# 6-phosphogluconolactonase 3, chloroplastic (PGL3) in Arabidopsis thaliana [Q84WW2]

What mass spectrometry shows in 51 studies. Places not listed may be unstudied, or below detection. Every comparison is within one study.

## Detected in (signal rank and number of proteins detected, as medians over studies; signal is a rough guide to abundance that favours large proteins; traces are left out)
  shoot  no. 790 of 4400 (5 studies, 570 to 1800)
  root  no. 980 of 4800 (7 studies, 460 to 1300)
  dry seed  no. 760 of 2800 (1 study)
  seed  no. 640 of 1400 (3 studies, 580 to 640)
  seedling  no. 1100 of 3900 (18 studies, middle half 970 to 1600)
  leaf  no. 1000 of 2900 (6 studies, 760 to 1800)
  seedling (Arabidopsis thaliana with Actinacidiphila bryophytorum)  no. 1000 of 2400 (1 study)
  seedling (Arabidopsis thaliana with Actinacidiphila cocklensis)  no. 1000 of 2400 (1 study)
  leaf epidermis (Arabidopsis thaliana with Fusarium graminearum)  no. 1300 of 3600 (1 study)
  rosette  no. 1500 of 3800 (3 studies, 1300 to 1500)
  cell suspension culture  no. 1700 of 4800 (1 study)
  leaf epidermis  no. 1500 of 3700 (1 study)
  whole plant  no. 1800 of 4600 (5 studies, 930 to 2900)
  cultured cells  no. 1700 of 3500 (3 studies, 750 to 1900)

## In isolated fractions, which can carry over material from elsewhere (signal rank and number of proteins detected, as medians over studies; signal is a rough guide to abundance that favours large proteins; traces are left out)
  hypocotyl, cytosol  no. 480 of 2900 (1 study)
  seed, monosomes  no. 740 of 6300 (1 study)
  cell suspension culture, soluble fraction  no. 990 of 6000 (1 study)
  seed, polysomes  no. 1600 of 6400 (1 study)

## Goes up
  Cvi-0 vs Col-0, imbibed seeds, monosomal fraction [seeds of Arabidopsis thaliana accession Cvi-0 vs seeds of Arabidopsis thaliana accession Col-0]: 3.2× (n=3)
  Cvi-0 vs Col-0, imbibed seeds, polysomal fraction [seeds of Arabidopsis thaliana accession Cvi-0 vs seeds of Arabidopsis thaliana accession Col-0]: 1.9× (n=3)
  carbon starvation vs control with carbon [Arabidopsis thaliana Col-0 plants]: 1.8× (n=4)
  nitrogen starvation vs control with nitrogen [Arabidopsis thaliana Col-0 plants]: 1.8× (n=4)
  carbon starvation vs control with carbon, in atg8 nine-gene mutant [Arabidopsis thaliana plants]: 1.7× (n=4)